# Mrpl34 Large ribosomal subunit protein bL34m, Rattus norvegicus

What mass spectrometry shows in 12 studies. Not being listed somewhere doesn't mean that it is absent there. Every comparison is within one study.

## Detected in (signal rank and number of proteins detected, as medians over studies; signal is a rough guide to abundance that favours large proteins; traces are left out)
- kidney tubules — #2100 of 5900 (1 study)
- glomerulus — #2500 of 6200 (1 study)
- heart left ventricle — #2000 of 3900 (1 study)
- INS-1E cells — #3700 of 10000 (1 study)
- kidney — #3400 of 7300 (3 studies, 2600 to 5000)
- cardiomyocytes — #2500 of 4000 (1 study)
- heart — #3300 of 6500 (2 studies, 2500 to 4000)
- testis — #3200 of 5600 (1 study)
- primitive heart tube — #4200 of 7100 (1 study)
- right ventricle — #3600 of 5300 (1 study)
- cultured neuronal cells — #4000 of 6300 (1 study)
- heart primordium — #4400 of 7200 (1 study)

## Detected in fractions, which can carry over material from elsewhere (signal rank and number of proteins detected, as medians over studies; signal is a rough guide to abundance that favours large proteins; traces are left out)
- INS-1E cells, membranes — #2600 of 9300 (1 study)

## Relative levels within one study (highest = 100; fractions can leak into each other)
- fractions of INS-1E cells: membranes 100, whole 63, nucleus 37

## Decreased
- neonatal rat ventricular myocytes in culture | Tbx18 transduction vs GFP transduction | 1.8× (n=5)

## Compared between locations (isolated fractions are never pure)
- Rattus norvegicus INS-1E cells | nucleus vs total lysate | 1.8× lower (n=3)
- Rattus norvegicus | lung vs kidney | 5.2× lower (n=4)